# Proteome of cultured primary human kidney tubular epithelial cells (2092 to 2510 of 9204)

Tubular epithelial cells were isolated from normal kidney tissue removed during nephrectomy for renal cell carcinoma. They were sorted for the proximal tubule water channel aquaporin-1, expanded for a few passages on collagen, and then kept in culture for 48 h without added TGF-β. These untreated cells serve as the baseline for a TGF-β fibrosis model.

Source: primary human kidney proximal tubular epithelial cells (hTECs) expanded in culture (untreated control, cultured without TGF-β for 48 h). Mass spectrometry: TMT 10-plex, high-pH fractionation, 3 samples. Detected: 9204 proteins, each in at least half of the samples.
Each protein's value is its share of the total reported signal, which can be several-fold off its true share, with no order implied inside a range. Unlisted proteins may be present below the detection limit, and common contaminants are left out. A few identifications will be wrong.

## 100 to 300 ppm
Symbol,Accession,Name
AAK1,Q2M2I8,AP2-associated protein kinase 1
AASS,Q9UDR5,"Alpha-aminoadipic semialdehyde synthase, mitochondrial"
ACAP2,Q15057,"Arf-GAP with coiled-coil, ANK repeat and PH domain-containing protein 2"
ADA,P00813,Adenosine deaminase
APPL1,Q9UKG1,DCC-interacting protein 13-alpha
APPL2,Q8NEU8,DCC-interacting protein 13-beta
ARMT1,Q9H993,Damage-control phosphatase ARMT1
ASMTL,O95671,Probable bifunctional dTTP/UTP pyrophosphatase/methyltransferase protein
ATG3,Q9NT62,Ubiquitin-like-conjugating enzyme ATG3
BAIAP2L1,Q9UHR4,BAR/IMD domain-containing adapter protein 2-like 1
BROX,Q5VW32,BRO1 domain-containing protein BROX
CAP2,P40123,Adenylyl cyclase-associated protein 2
CAVIN3,Q969G5,Caveolae-associated protein 3
CBX1,P83916,Chromobox protein homolog 1
CDH2,P19022,Cadherin-2
CHMP1A,Q9HD42,Charged multivesicular body protein 1a
CLPB,Q9H078,Mitochondrial disaggregase
COBLL1,Q53SF7,Cordon-bleu protein-like 1
COG5,Q9UP83,Conserved oligomeric Golgi complex subunit 5
COPS5,Q92905,COP9 signalosome complex subunit 5
CRIP2,P52943,Cysteine-rich protein 2
CRK,P46108,Adapter molecule crk
CUL7,Q14999,Cullin-7
CYP20A1,Q6UW02,Cytochrome P450 20A1
DBT,P11182,"Lipoamide acyltransferase component of branched-chain alpha-keto acid dehydrogenase complex, mitochondrial"
DERA,Q9Y315,Deoxyribose-phosphate aldolase
DMXL1,Q9Y485,DmX-like protein 1
DNAJB6,O75190,DnaJ homolog subfamily B member 6
DNAJC5,Q9H3Z4,DnaJ homolog subfamily C member 5
DNMBP,Q6XZF7,Dynamin-binding protein
ECHDC1,Q9NTX5,Ethylmalonyl-CoA decarboxylase
ELOA,Q14241,Elongin-A
ERMP1,Q7Z2K6,Endoplasmic reticulum metallopeptidase 1
ETFDH,Q16134,"Electron transfer flavoprotein-ubiquinone oxidoreductase, mitochondrial"
FAHD2A,Q96GK7,"Oxaloacetate tautomerase FAHD2A, mitochondrial"
FAM50A,Q14320,Protein FAM50A
FKBP1A,Q5W0X3,Peptidyl-prolyl cis-trans isomerase
FOCAD,Q5VW36,Focadhesin
FTO,Q9C0B1,Alpha-ketoglutarate-dependent dioxygenase FTO
GIPC1,O14908,PDZ domain-containing protein GIPC1
GNE,Q9Y223,Bifunctional UDP-N-acetylglucosamine 2-epimerase/N-acetylmannosamine kinase
GOLM2,Q6P4E1,Protein GOLM2
GOLPH3,Q9H4A6,Golgi phosphoprotein 3
GPRIN1,Q7Z2K8,G protein-regulated inducer of neurite outgrowth 1
GRB2,P62993,Growth factor receptor-bound protein 2
GUK1,B1ANH0,Guanylate kinase
HADH,Q16836,"Hydroxyacyl-coenzyme A dehydrogenase, mitochondrial"
HMGCS1,Q01581,"Hydroxymethylglutaryl-CoA synthase, cytoplasmic"
IGF2BP3,O00425,Insulin-like growth factor 2 mRNA-binding protein 3
KDM1A,O60341,Lysine-specific histone demethylase 1A
KPNA2,P52292,Importin subunit alpha-1
LANCL1,O43813,Glutathione S-transferase LANCL1
LARS2,Q15031,"Leucine--tRNA ligase, mitochondrial"
LDLR,J3KMZ9,Low-density lipoprotein receptor
LRRFIP2,Q9Y608,Leucine-rich repeat flightless-interacting protein 2
LSG1,Q9H089,Large subunit GTPase 1 homolog
M6PR,P20645,Cation-dependent mannose-6-phosphate receptor
MAD1L1,Q9Y6D9,Mitotic spindle assembly checkpoint protein MAD1
MAPKAPK2,P49137,MAP kinase-activated protein kinase 2
MARCKSL1,P49006,MARCKS-related protein
MARK2,Q7KZI7,Serine/threonine-protein kinase MARK2
MCCC2,Q9HCC0,"Methylcrotonoyl-CoA carboxylase beta chain, mitochondrial"
MCM2,P49736,DNA replication licensing factor MCM2
MEMO1,Q9Y316,Protein MEMO1
MGLL,Q99685,Monoglyceride lipase
MIF,P14174,Macrophage migration inhibitory factor
MINK1,Q8N4C8,Misshapen-like kinase 1
MKI67,P46013,Proliferation marker protein Ki-67
MROH1,E9PHY8,Maestro heat-like repeat-containing protein family member 1
MRPS7,Q9Y2R9,Small ribosomal subunit protein uS7m
MSH6,P52701,DNA mismatch repair protein Msh6
MTMR6,Q9Y217,"Phosphatidylinositol-3,5-bisphosphate 3-phosphatase MTMR6"
MYO5B,Q9ULV0,Unconventional myosin-Vb
NDUFS8,O00217,"NADH dehydrogenase [ubiquinone] iron-sulfur protein 8, mitochondrial"
NEK7,Q8TDX7,Serine/threonine-protein kinase Nek7
NIPBL,Q6KC79,Nipped-B-like protein
NIPSNAP3A,Q9UFN0,Protein NipSnap homolog 3A
NMD3,Q96D46,60S ribosomal export protein NMD3
NMI,Q13287,N-myc-interactor
NMT2,Q5VUC7,Glycylpeptide N-tetradecanoyltransferase
NOP16,Q9Y3C1,Nucleolar protein 16
NOTCH2,Q04721,Neurogenic locus notch homolog protein 2
NT5DC2,Q9H857,5'-nucleotidase domain-containing protein 2
NUP188,Q5SRE5,Nucleoporin NUP188
NUP210,Q8TEM1,Nuclear pore membrane glycoprotein 210
NUP54,Q7Z3B4,Nucleoporin p54
OAS3,Q9Y6K5,2'-5'-oligoadenylate synthase 3
OCRL,Q01968,Inositol polyphosphate 5-phosphatase OCRL
P3H3,Q8IVL6,Prolyl 3-hydroxylase 3
PALS1,Q8N3R9,Protein PALS1
PALS2,Q9NZW5,Protein PALS2
PCM1,Q15154,Pericentriolar material 1 protein
PCNT,O95613,Pericentrin
PCYT1A,P49585,Choline-phosphate cytidylyltransferase A
PHPT1,Q9NRX4,14 kDa phosphohistidine phosphatase
PLRG1,O43660,Pleiotropic regulator 1
POLR1A,O95602,DNA-directed RNA polymerase I subunit RPA1
PPCS,Q9HAB8,Phosphopantothenate--cysteine ligase
PPP2R5D,Q14738,Serine/threonine-protein phosphatase 2A 56 kDa regulatory subunit delta isoform
PPT1,P50897,Palmitoyl-protein thioesterase 1
PSMB4,P28070,Proteasome subunit beta type-4
PSMD10,O75832,26S proteasome non-ATPase regulatory subunit 10
PSME4,Q14997,Proteasome activator complex subunit 4
PTPRK,Q15262,Receptor-type tyrosine-protein phosphatase kappa
RAB11FIP5,Q9BXF6,Rab11 family-interacting protein 5
RAB23,Q9ULC3,Ras-related protein Rab-23
RAPH1,Q70E73,Ras-associated and pleckstrin homology domains-containing protein 1
RASAL2,Q9UJF2,Ras GTPase-activating protein nGAP
RICTOR,Q6R327,Rapamycin-insensitive companion of mTOR
RIF1,Q5UIP0,Telomere-associated protein RIF1
RMDN3,Q96TC7,Regulator of microtubule dynamics protein 3
RPS6KA3,P51812,Ribosomal protein S6 kinase alpha-3
RRP1B,Q14684,Ribosomal RNA processing protein 1 homolog B
SBF1,O95248,Myotubularin-related protein 5
SCCPDH,Q8NBX0,Saccharopine dehydrogenase-like oxidoreductase
SCD,O00767,Stearoyl-CoA desaturase
SEC24A,O95486,Protein transport protein Sec24A
SGSH,P51688,N-sulphoglucosamine sulphohydrolase
SH3BGRL,O75368,Adapter SH3BGRL
SH3PXD2A,Q5TCZ1,SH3 and PX domain-containing protein 2A
SH3PXD2B,A1X283,SH3 and PX domain-containing protein 2B
SLC1A5,Q15758,Neutral amino acid transporter B(0)
SLC27A4,Q6P1M0,Long-chain fatty acid transport protein 4
SNRPA1,P09661,U2 small nuclear ribonucleoprotein A'
SNRPD1,P62314,Small nuclear ribonucleoprotein Sm D1
SNX5,Q9Y5X3,Sorting nexin-5
SP100,P23497,Nuclear autoantigen Sp-100
SPG11,Q96JI7,Spatacsin
SRSF11,Q05519,Serine/arginine-rich splicing factor 11
STAT2,P52630,Signal transducer and activator of transcription 2
STK38,Q15208,Serine/threonine-protein kinase 38
STXBP1,P61764,Syntaxin-binding protein 1
SYNJ2,O15056,Synaptojanin-2
TBC1D15,Q8TC07,TBC1 domain family member 15
TGFBI,Q15582,Transforming growth factor-beta-induced protein ig-h3
TP53BP2,Q13625,Apoptosis-stimulating of p53 protein 2
TRAPPC3,O43617,Trafficking protein particle complex subunit 3
TRMT1L,Q7Z2T5,tRNA (guanine(27)-N(2))-dimethyltransferase
TRRAP,Q9Y4A5,Transformation/transcription domain-associated protein
UCHL5,Q9Y5K5,Ubiquitin carboxyl-terminal hydrolase isozyme L5
UFD1,Q92890,Ubiquitin recognition factor in ER-associated degradation protein 1
UPF2,Q9HAU5,Regulator of nonsense transcripts 2
UPP1,Q16831,Uridine phosphorylase 1
UTP15,Q8TED0,U3 small nucleolar RNA-associated protein 15 homolog
VPS16,Q9H269,Vacuolar protein sorting-associated protein 16 homolog
VPS41,P49754,Vacuolar protein sorting-associated protein 41 homolog
VTA1,A0A087WY55,"Chromosome 6 open reading frame 55, isoform CRA_b"
VWA5A,O00534,von Willebrand factor A domain-containing protein 5A
WAPL,Q7Z5K2,Wings apart-like protein homolog
WASF2,Q9Y6W5,Actin-binding protein WASF2
WDR75,Q8IWA0,WD repeat-containing protein 75
WDR82,Q6UXN9,WD repeat-containing protein 82
WFS1,O76024,Wolframin
WWC1,Q8IX03,Protein KIBRA
XPO4,Q9C0E2,Exportin-4
YARS2,Q9Y2Z4,"Tyrosine--tRNA ligase, mitochondrial"
YTHDC2,Q9H6S0,3'-5' RNA helicase YTHDC2
ZNFX1,Q9P2E3,NFX1-type zinc finger-containing protein 1
ZRANB2,O95218,Zinc finger Ran-binding domain-containing protein 2

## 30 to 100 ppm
Gene name,Accession,Protein name
ABHD12,Q8N2K0,Lysophosphatidylserine lipase ABHD12
ABHD16A,O95870,Phosphatidylserine lipase ABHD16A
ABI1,Q8IZP0,Abl interactor 1
ABLIM1,O14639,Actin-binding LIM protein 1
ACAD11,Q709F0,Acyl-CoA dehydrogenase family member 11
ACADM,Q5T4U5,"Acyl-Coenzyme A dehydrogenase, C-4 to C-12 straight chain, isoform CRA_a"
ACADS,P16219,"Short-chain specific acyl-CoA dehydrogenase, mitochondrial"
ACTR10,Q9NZ32,Actin-related protein 10
ADNP,Q9H2P0,Activity-dependent neuroprotector homeobox protein
ADRM1,Q16186,Proteasomal ubiquitin receptor ADRM1
AGFG1,P52594,Arf-GAP domain and FG repeat-containing protein 1
AIP,O00170,AH receptor-interacting protein
ALDH16A1,Q8IZ83,Aldehyde dehydrogenase family 16 member A1
ANKMY2,Q8IV38,Ankyrin repeat and MYND domain-containing protein 2
ANO6,Q4KMQ2,Anoctamin-6
ANP32B,Q92688,Acidic leucine-rich nuclear phosphoprotein 32 family member B
AP3M1,Q9Y2T2,AP-3 complex subunit mu-1
AQR,O60306,RNA helicase aquarius
ARFGAP1,Q8N6T3,ADP-ribosylation factor GTPase-activating protein 1
ARID1A,O14497,AT-rich interactive domain-containing protein 1A
ARIH1,Q9Y4X5,E3 ubiquitin-protein ligase ARIH1
ARL1,P40616,ADP-ribosylation factor-like protein 1
ARSA,P15289,Arylsulfatase A
ATAD1,Q8NBU5,Outer mitochondrial transmembrane helix translocase
ATM,Q13315,Serine-protein kinase ATM
ATP11A,E9PEJ6,Probable phospholipid-transporting ATPase IH
ATP6V1D,Q9Y5K8,V-type proton ATPase subunit D
B2M,H0YL18,Beta-2-microglobulin form pI 5.3
BAX,Q07812,Apoptosis regulator BAX
BCAR3,O75815,Breast cancer anti-estrogen resistance protein 3
BLVRB,P30043,Flavin reductase (NADPH)
BPTF,Q12830,Nucleosome-remodeling factor subunit BPTF
BTAF1,O14981,TATA-binding protein-associated factor 172
BTF3L4,Q96K17,Transcription factor BTF3 homolog 4
CBX3,Q13185,Chromobox protein homolog 3
CBX5,P45973,Chromobox protein homolog 5
CDC23,Q9UJX2,Cell division cycle protein 23 homolog
CDC42BPA,Q5VT25,Serine/threonine-protein kinase MRCK alpha
CDC73,Q6P1J9,Parafibromin
CDKN2AIP,Q9NXV6,CDKN2A-interacting protein
CHP1,Q99653,Calcineurin B homologous protein 1
CLN5,O75503,Bis(monoacylglycero)phosphate synthase CLN5
COG1,Q8WTW3,Conserved oligomeric Golgi complex subunit 1
COG2,Q14746,Conserved oligomeric Golgi complex subunit 2
COG3,Q96JB2,Conserved oligomeric Golgi complex subunit 3
COG4,J3KNI1,Conserved oligomeric Golgi complex subunit 4
COPZ1,P61923,Coatomer subunit zeta-1
COX5A,P20674,"Cytochrome c oxidase subunit 5A, mitochondrial"
CPA4,Q9UI42,Carboxypeptidase A4
CRNKL1,Q9BZJ0,Crooked neck-like protein 1
CTIF,O43310,CBP80/20-dependent translation initiation factor
CYB5B,O43169,Cytochrome b5 type B
DGLUCY,Q7Z3D6,"D-glutamate cyclase, mitochondrial"
DHCR7,Q9UBM7,7-dehydrocholesterol reductase
DHX36,Q9H2U1,ATP-dependent DNA/RNA helicase DHX36
DHX38,Q92620,Pre-mRNA-splicing factor ATP-dependent RNA helicase PRP16
DICER1,Q9UPY3,Endoribonuclease Dicer
DIS3L2,Q8IYB7,DIS3-like exonuclease 2
DNAAF5,Q86Y56,Dynein axonemal assembly factor 5
DNAJC2,Q99543,DnaJ homolog subfamily C member 2
DNMT1,P26358,DNA (cytosine-5)-methyltransferase 1
DNPEP,E7ETB3,Aspartyl aminopeptidase
DOCK10,Q96BY6,Dedicator of cytokinesis protein 10
DOCK4,Q8N1I0,Dedicator of cytokinesis protein 4
DOCK5,Q9H7D0,Dedicator of cytokinesis protein 5
DPP7,Q9UHL4,Dipeptidyl peptidase 2
EEFSEC,P57772,Selenocysteine-specific elongation factor
EFHD2,Q96C19,EF-hand domain-containing protein D2
EML2,O95834,Echinoderm microtubule-associated protein-like 2
EML3,Q32P44,Echinoderm microtubule-associated protein-like 3
ENPEP,Q07075,Glutamyl aminopeptidase
EPDR1,Q9UM22,Mammalian ependymin-related protein 1
EPN1,Q9Y6I3,Epsin-1
FABP3,P05413,"Fatty acid-binding protein, heart"
FADS2,O95864,Acyl-CoA 6-desaturase
FAF1,Q9UNN5,FAS-associated factor 1
FAS,P25445,Tumor necrosis factor receptor superfamily member 6
FHIP2A,Q5W0V3,FHF complex subunit HOOK interacting protein 2A
FNTA,P49354,Protein farnesyltransferase/geranylgeranyltransferase type-1 subunit alpha
FOXK1,P85037,Forkhead box protein K1
FXR2,P51116,RNA-binding protein FXR2
GALNT1,Q10472,Polypeptide N-acetylgalactosaminyltransferase 1
GBP2,P32456,Guanylate-binding protein 2
GCC1,Q96CN9,GRIP and coiled-coil domain-containing protein 1
GCLC,P48506,Glutamate--cysteine ligase catalytic subunit
GGCT,O75223,Gamma-glutamylcyclotransferase
GGCX,P38435,Vitamin K-dependent gamma-carboxylase
GIT1,Q9Y2X7,ARF GTPase-activating protein GIT1
GMDS,O60547,"GDP-mannose 4,6 dehydratase"
GMFB,P60983,Glia maturation factor beta
GMPR2,F8WAN9,GMP reductase 2
GSK3B,P49841,Glycogen synthase kinase-3 beta
HCCS,P53701,Holocytochrome c-type synthase
HSD17B11,Q8NBQ5,Estradiol 17-beta-dehydrogenase 11
HSDL2,Q6YN16,Hydroxysteroid dehydrogenase-like protein 2
HSPA14,Q0VDF9,Heat shock 70 kDa protein 14
HTATIP2,Q9BUP3,Protein HTATIP2
HZGJ,Q86YQ0,Dynein axonemal assembly factor 10
IBTK,E7EPI0,Inhibitor of Bruton tyrosine kinase
IDH3B,O43837,"Isocitrate dehydrogenase [NAD] subunit beta, mitochondrial"
IKBKG,Q9Y6K9,NF-kappa-B essential modulator
IRGQ,Q8WZA9,Immunity-related GTPase family Q protein
ITGB6,E9PEE8,Integrin beta
IVNS1ABP,Q9Y6Y0,Influenza virus NS1A-binding protein
JPT2,Q9H910,Jupiter microtubule associated homolog 2
KIF1C,O43896,Kinesin-like protein KIF1C
KLC2,Q9H0B6,Kinesin light chain 2
KRR1,Q13601,KRR1 small subunit processome component homolog
LCMT1,Q9UIC8,Leucine carboxyl methyltransferase 1
LGALS8,O00214,Galectin-8
LNPK,Q9C0E8,Endoplasmic reticulum junction formation protein lunapark
LYAR,Q9NX58,Cell growth-regulating nucleolar protein
MALT1,Q9UDY8,Mucosa-associated lymphoid tissue lymphoma translocation protein 1
MAPK14,Q16539,Mitogen-activated protein kinase 14
MAPK3,P27361,Mitogen-activated protein kinase 3
MCM7,P33993,DNA replication licensing factor MCM7
MCU,Q8NE86,"Calcium uniporter protein, mitochondrial"
MEAK7,Q6P9B6,MTOR-associated protein MEAK7
MFN2,O95140,Mitofusin-2
MGST3,O14880,"Glutathione S-transferase 3, mitochondrial"
MICALL1,Q8N3F8,MICAL-like protein 1
MMUT,P22033,"Methylmalonyl-CoA mutase, mitochondrial"
MPDZ,O75970,Multiple PDZ domain protein
MPST,P25325,3-mercaptopyruvate sulfurtransferase
MRE11,P49959,Double-strand break repair protein MRE11
MRPL1,Q9BYD6,Large ribosomal subunit protein uL1m
MRPL11,Q9Y3B7,Large ribosomal subunit protein uL11m
MRPL12,P52815,Large ribosomal subunit protein bL12m
MRPL39,Q9NYK5,Large ribosomal subunit protein mL39
MRPL46,Q9H2W6,Large ribosomal subunit protein mL46
MRTO4,Q9UKD2,mRNA turnover protein 4 homolog
MTX1,Q13505,Metaxin-1
MYG1,Q9HB07,MYG1 exonuclease
NAA35,Q5VZE5,"N-alpha-acetyltransferase 35, NatC auxiliary subunit"
NCK1,P16333,SH2/SH3 adapter protein NCK1
NDRG3,Q9UGV2,Protein NDRG3
NDUFA4,O00483,Cytochrome c oxidase subunit NDUFA4
NDUFV3,P56181,"NADH dehydrogenase [ubiquinone] flavoprotein 3, mitochondrial"
NECAP2,Q9NVZ3,Adaptin ear-binding coat-associated protein 2
NEDD4L,Q96PU5,E3 ubiquitin-protein ligase NEDD4-like
NIFK,Q9BYG3,MKI67 FHA domain-interacting nucleolar phosphoprotein
NIT1,Q86X76,Deaminated glutathione amidase
NLRX1,Q86UT6,NLR family member X1
NOL10,Q9BSC4,Nucleolar protein 10
NOL6,Q9H6R4,Nucleolar protein 6
NRAS,P01111,GTPase NRas
NT5C,Q8TCD5,"5'(3')-deoxyribonucleotidase, cytosolic type"
NT5C2,P49902,Cytosolic purine 5'-nucleotidase
NUDCD3,Q8IVD9,NudC domain-containing protein 3
NUDT9,Q9BW91,"ADP-ribose pyrophosphatase, mitochondrial"
NUP155,O75694,Nuclear pore complex protein Nup155
NUP160,Q12769,Nuclear pore complex protein Nup160
NUP50,Q9UKX7,Nuclear pore complex protein Nup50
NUP88,Q99567,Nuclear pore complex protein Nup88
OXSR1,O95747,Serine/threonine-protein kinase OSR1
PATL1,Q86TB9,Protein PAT1 homolog 1
PAWR,Q96IZ0,PRKC apoptosis WT1 regulator protein
PBRM1,Q86U86,Protein polybromo-1
PDCD4,Q53EL6,Programmed cell death protein 4
PDCD5,O14737,Programmed cell death protein 5
PELO,Q9BRX2,Protein pelota homolog
PELP1,Q8IZL8,"Proline-, glutamic acid- and leucine-rich protein 1"
PFDN5,Q99471,Prefoldin subunit 5
PFDN6,O15212,Prefoldin subunit 6
PGP,A6NDG6,Glycerol-3-phosphate phosphatase
PIN1,Q13526,Peptidyl-prolyl cis-trans isomerase NIMA-interacting 1
PIP4K2B,P78356,Phosphatidylinositol 5-phosphate 4-kinase type-2 beta
PIP5K1A,A6PW57,Phosphatidylinositol 4-phosphate 5-kinase type-1 alpha
PLA2G15,Q8NCC3,Lysosomal phospholipase A and acyltransferase
PLS1,Q14651,Plastin-1
PMVK,Q15126,Phosphomevalonate kinase
PNPO,Q9NVS9,Pyridoxine-5'-phosphate oxidase
PPIL4,Q8WUA2,Peptidyl-prolyl cis-trans isomerase-like 4
PPIP5K2,O43314,Inositol hexakisphosphate and diphosphoinositol-pentakisphosphate kinase 2
PPP1R12C,Q9BZL4,Protein phosphatase 1 regulatory subunit 12C
PSD3,Q9NYI0,PH and SEC7 domain-containing protein 3
PTER,Q96BW5,N-acetyltaurine hydrolase
QDPR,P09417,Dihydropteridine reductase
RAB35,Q15286,Ras-related protein Rab-35
RANBP6,O60518,Ran-binding protein 6
RASA3,Q14644,Ras GTPase-activating protein 3
RB1,P06400,Retinoblastoma-associated protein
RB1CC1,Q8TDY2,RB1-inducible coiled-coil protein 1
RBM12,Q9NTZ6,RNA-binding protein 12
RBM19,Q9Y4C8,Probable RNA-binding protein 19
RBM22,Q9NW64,Pre-mRNA-splicing factor RBM22
RBM26,Q5T8P6,RNA-binding protein 26
RBM27,Q9P2N5,RNA-binding protein 27
RBM6,P78332,RNA-binding protein 6
RELA,A0A087X0W8,Transcription factor p65
RIPK1,Q13546,Receptor-interacting serine/threonine-protein kinase 1
RNF214,Q8ND24,RING finger protein 214
RNF40,O75150,E3 ubiquitin-protein ligase BRE1B
RRM2B,Q7LG56,Ribonucleoside-diphosphate reductase subunit M2 B
RTKN,Q9BST9,Rhotekin
SCAF11,Q99590,Protein SCAF11
SEC11A,H0YNG3,Signal peptidase complex catalytic subunit SEC11A
SEH1L,Q96EE3,Nucleoporin SEH1
SELENBP1,Q13228,Methanethiol oxidase
SEPTIN8,Q92599,Septin-8
SETX,Q7Z333,Probable helicase senataxin
SF3A2,Q15428,Splicing factor 3A subunit 2
SLC25A22,Q9H936,Mitochondrial glutamate carrier 1
SLC38A10,Q9HBR0,Solute carrier family 38 member 10
SLC4A1AP,Q9BWU0,Kanadaptin
SMC4,Q9NTJ3,Structural maintenance of chromosomes protein 4
SNAP23,O00161,Synaptosomal-associated protein 23
SNTB2,Q13425,Beta-2-syntrophin
SORBS2,O94875,Sorbin and SH3 domain-containing protein 2
SORD,Q00796,Sorbitol dehydrogenase
SPATA20,Q8TB22,Spermatogenesis-associated protein 20
SPCS3,P61009,Signal peptidase complex subunit 3
SPEN,Q96T58,Msx2-interacting protein
SPG7,Q9UQ90,Mitochondrial inner membrane m-AAA protease component paraplegin
SPTLC2,O15270,Serine palmitoyltransferase 2
SRFBP1,Q8NEF9,Serum response factor-binding protein 1
SRRM1,Q8IYB3,Serine/arginine repetitive matrix protein 1
SSR3,C9JA28,Translocon-associated protein subunit gamma
STAT5A,K7EK35,Signal transducer and activator of transcription
STAU2,Q9NUL3,Double-stranded RNA-binding protein Staufen homolog 2
STK24,Q9Y6E0,Serine/threonine-protein kinase 24
STX12,Q86Y82,Syntaxin-12
SUMF2,Q8NBJ7,Inactive C-alpha-formylglycine-generating enzyme 2
SUMO1,P63165,Small ubiquitin-related modifier 1
SUPV3L1,Q8IYB8,"ATP-dependent RNA helicase SUPV3L1, mitochondrial"
SYNRG,Q9UMZ2,Synergin gamma
TAOK3,Q9H2K8,Serine/threonine-protein kinase TAO3
TAP2,Q03519,Antigen peptide transporter 2
TATDN1,Q6P1N9,Deoxyribonuclease TATDN1
THADA,Q6YHU6,tRNA (32-2'-O)-methyltransferase regulator THADA
THOC1,Q96FV9,THO complex subunit 1
TIGAR,Q9NQ88,"Fructose-2,6-bisphosphatase TIGAR"
TM9SF4,Q92544,Transmembrane 9 superfamily member 4
TMEM165,Q9HC07,Putative divalent cation/proton antiporter TMEM165
TMEM87A,Q8NBN3,Transmembrane protein 87A
TMPO,P42166,"Lamina-associated polypeptide 2, isoform alpha"
TRIM21,P19474,E3 ubiquitin-protein ligase TRIM21
TRIP4,Q15650,Activating signal cointegrator 1
TSC2,P49815,Tuberin
TTC27,Q6P3X3,Tetratricopeptide repeat protein 27
TYMP,P19971,Thymidine phosphorylase
UBA3,Q8TBC4,NEDD8-activating enzyme E1 catalytic subunit
UBE2I,H3BQQ9,SUMO-conjugating enzyme UBC9
UBE4A,Q14139,Ubiquitin conjugation factor E4 A
UBR2,Q8IWV8,E3 ubiquitin-protein ligase UBR2
UNC13B,A0A087WV83,Protein unc-13 homolog B
VIPAS39,G3V4K3,Spermatogenesis-defective protein 39 homolog
VIRMA,Q69YN4,Protein virilizer homolog
VPS28,Q9UK41,Vacuolar protein sorting-associated protein 28 homolog
VPS50,Q96JG6,Syndetin
VPS8,Q8N3P4,Vacuolar protein sorting-associated protein 8 homolog
WBP11,Q9Y2W2,WW domain-binding protein 11
WDFY1,Q8IWB7,WD repeat and FYVE domain-containing protein 1
WDR12,Q9GZL7,Ribosome biogenesis protein WDR12
WDR3,Q9UNX4,WD repeat-containing protein 3
WDR43,Q15061,WD repeat-containing protein 43
WDR81,Q562E7,WD repeat-containing protein 81
WWC2,Q6AWC2,Protein WWC2
ZC3H14,Q6PJT7,Zinc finger CCCH domain-containing protein 14
ZNF598,Q86UK7,E3 ubiquitin-protein ligase ZNF598